# Cricetulus griseus I79_019024 (Methylmalonyl-CoA mutase, mitochondrial)

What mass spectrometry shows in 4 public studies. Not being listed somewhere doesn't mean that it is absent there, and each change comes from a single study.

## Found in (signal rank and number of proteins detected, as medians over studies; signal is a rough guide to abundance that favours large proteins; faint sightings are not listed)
CHO-K1GS cells	#650 of 4700 (1 study)
CHO-K1 cells	#980 of 4400 (3 studies, 900 to 2500)

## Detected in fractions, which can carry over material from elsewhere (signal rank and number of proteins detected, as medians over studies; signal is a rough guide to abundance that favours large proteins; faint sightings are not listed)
CHO cells, subcellular fractions pooled	#970 of 4600 (1 study)